# ECI1 (Enoyl-CoA delta isomerase 1), Canis lupus

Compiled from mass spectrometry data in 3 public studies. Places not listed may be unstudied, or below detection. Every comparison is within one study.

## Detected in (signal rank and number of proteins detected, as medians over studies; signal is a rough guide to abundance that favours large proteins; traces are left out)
• mammary tumor: rank 1100 of 2000 (1 study)
• endothelial colony-forming cells: rank 3000 of 7200 (1 study)

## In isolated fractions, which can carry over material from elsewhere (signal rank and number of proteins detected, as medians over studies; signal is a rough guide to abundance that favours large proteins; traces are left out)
• proximal colon, mucus: rank 500 of 3200 (1 study)
• duodenum, mucus: rank 570 of 3300 (1 study)
• ileum, mucus: rank 560 of 3100 (1 study)
• jejunum, mucus: rank 650 of 3500 (1 study)
• cecum, mucus: rank 590 of 2700 (1 study)
• distal colon, mucus: rank 870 of 3600 (1 study)